# Clostridioides difficile Chromosomal replication initiator protein DnaA (dnaA)

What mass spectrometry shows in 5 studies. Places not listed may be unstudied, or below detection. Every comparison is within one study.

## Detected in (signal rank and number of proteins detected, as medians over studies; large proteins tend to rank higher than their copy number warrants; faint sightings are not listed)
* cultured cells (Clostridioides difficile with Agathobacter rectalis); no. 91 of 1700 (1 study)
* cultured cells; no. 450 of 1600 (3 studies, 50 to 660)
* spores; no. 500 of 1100 (1 study)

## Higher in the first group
* spores of Clostridioides difficile 630 vs vegetative cells of Clostridioides difficile 630 grown in culture | spores vs vegetative cells | 6.3-fold (n=3)